== E3 ubiquitin-protein ligase MAG2 (MAG2), Saccharomyces cerevisiae ==

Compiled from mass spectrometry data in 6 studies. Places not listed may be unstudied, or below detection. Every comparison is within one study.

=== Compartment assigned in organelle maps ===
- cytosol [yeast cells]

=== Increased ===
- wild-type Saccharomyces cerevisiae cells grown in SCD medium; tunicamycin (4 h) vs untreated: 1.7× (n=4)
- wild-type Saccharomyces cerevisiae cells grown in SCD medium; tunicamycin (4 h) vs untreated, in rpn4 deletion cells: 1.5× (n=4)
- whole-cell homogenate of Saccharomyces cerevisiae (strain SSY122) cells grown in SCD medium; 8 mM DTT (2 h) vs untreated: 2× (n=3)

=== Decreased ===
- Saccharomyces cerevisiae chemostat cultures at dilution rate 0.2 per hour; nitrogen limitation (C/N 50) vs carbon limitation: 1.5× (n=2)
- Saccharomyces cerevisiae W303-derived yeast cells; pho81 deletion vs wild type, both under phosphate starvation: 1.5× (n=3)
- Saccharomyces cerevisiae W303-derived yeast cells; atg13 pho81 double deletion vs wild type, both under phosphate starvation: 1.6× (n=3)
- clarified lysate of Saccharomyces cerevisiae BY4742 cells from log-phase culture; desiccated and rehydrated soluble fraction vs total lysate: 1.9× (n=3)

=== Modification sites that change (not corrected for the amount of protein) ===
- S11 phosphorylation (Q06436): Saccharomyces cerevisiae cells grown in SD medium; 8 days of starvation vs exponential growth, both untreated: quantified only in day 8 untreated (n=3)